== hnrnpm (Heterogeneous nuclear ribonucleoprotein M) in Xenopus tropicalis ==

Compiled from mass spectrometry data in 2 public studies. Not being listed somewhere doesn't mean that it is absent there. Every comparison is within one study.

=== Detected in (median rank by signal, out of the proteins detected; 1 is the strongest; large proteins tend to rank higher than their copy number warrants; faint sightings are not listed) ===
toe tip with claw [no. 320 of 2100 (1 study)]
toe tip [no. 420 of 2300 (1 study)]
back skin [no. 920 of 2100 (1 study)]
embryo [no. 950 of 1900 (1 study)]

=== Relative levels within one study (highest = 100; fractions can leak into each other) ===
toe tip with claw 100, toe tip 58, back skin 16

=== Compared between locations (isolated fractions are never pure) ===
Xenopus tropicalis | clawless outer toe tips vs back skin | 3.7× higher (n=3)
Xenopus tropicalis | clawed inner toe tips vs back skin | 6.5× higher (n=3)